== Rattus norvegicus Iba57 Iron-sulfur cluster assembly factor IBA57, mitochondrial ==

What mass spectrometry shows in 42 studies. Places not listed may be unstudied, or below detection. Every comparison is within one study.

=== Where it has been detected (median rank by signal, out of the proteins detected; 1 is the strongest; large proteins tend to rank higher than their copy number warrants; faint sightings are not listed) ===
  right ventricle  no. 1000 of 5300 (1 study)
  left ventricle  no. 1100 of 5400 (1 study)
  right atrium  no. 1300 of 5700 (1 study)
  left atrium  no. 1400 of 5600 (1 study)
  primary hepatocytes  no. 930 of 2200 (1 study)
  heart  no. 1400 of 4200 (9 studies, middle half 890 to 1400)
  liver  no. 1300 of 3900 (6 studies, 370 to 2100)
  atrial cardiomyocytes  no. 1400 of 4400 (1 study)
  frontal cortex  no. 1600 of 4800 (1 study)
  kidney  no. 1900 of 6200 (4 studies, 1700 to 2700)
  cerebral cortex  no. 1500 of 3900 (1 study)
  heart left ventricle  no. 1400 of 3300 (4 studies, 1100 to 2100)
  nucleus accumbens  no. 2100 of 5900 (2 studies, 1800 to 2300)
  kidney tubules  no. 2200 of 5900 (1 study)
  glomerulus  no. 2500 of 6200 (1 study)
  cardiomyocytes  no. 2400 of 5500 (1 study)
  Sertoli cells  no. 2200 of 4400 (1 study)
  spermatocytes  no. 2500 of 4300 (1 study)
  testis  no. 2900 of 5600 (1 study)
  hippocampus  no. 3700 of 8000 (3 studies, 2600 to 4400)
  cerebellum molecular layer  no. 3100 of 5100 (1 study)
  INS-1 cells  no. 3200 of 5000 (1 study)
  submandibular gland  no. 3100 of 4700 (1 study)
  cerebellar white matter  no. 3300 of 4900 (1 study)
  medial amygdala  no. 3200 of 4500 (1 study)
  INS-1E cells  no. 5000 of 10000 (1 study)
  spinal cord  no. 4200 of 6700 (2 studies, 3800 to 4600)
  primitive heart tube  no. 4500 of 7100 (1 study)

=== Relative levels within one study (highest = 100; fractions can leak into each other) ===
  kidney 100, testis 43, skeletal muscle 40, lung 12
  fractions of INS-1E cells: membranes 100, whole 44, nucleus 12, cytoplasm 1

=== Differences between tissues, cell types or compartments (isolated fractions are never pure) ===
  cytoplasm vs total lysate [Rattus norvegicus INS-1E cells]: 44x lower (n=3)
  membrane fraction vs total lysate [Rattus norvegicus INS-1E cells]: 1.9x higher (n=3)
  nucleus vs total lysate [Rattus norvegicus INS-1E cells]: 3.6x lower (n=3)
  lung vs kidney [Rattus norvegicus]: 7.9x lower (n=4)
  right atrium vs right ventricle [heart tissue of rats]: 1.6x lower (n=3)
  leg muscle vs kidney [Rattus norvegicus]: 2.3x lower (n=4)
  testis vs kidney [Rattus norvegicus]: 2.3x lower (n=4)